**Proteasome subunit beta (psmb9a), Danio rerio [Q9PUS3]**

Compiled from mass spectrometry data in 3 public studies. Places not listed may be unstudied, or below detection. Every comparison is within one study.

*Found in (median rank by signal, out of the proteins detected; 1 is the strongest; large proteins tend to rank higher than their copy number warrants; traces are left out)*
gastrointestinal tract	no. 860 of 1700 (1 study)
sperm	no. 2400 of 4700 (1 study)

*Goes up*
zebrafish PAC2 embryonic cell line cultured cells | day 14 (stationary phase) vs day 8 (exponential phase) | 1.6x (n=4)
zebrafish PAC2 embryonic cell line cultured cells | day 18 (early stationary phase) vs day 7 (mid-exponential phase) | 2.1x (n=3)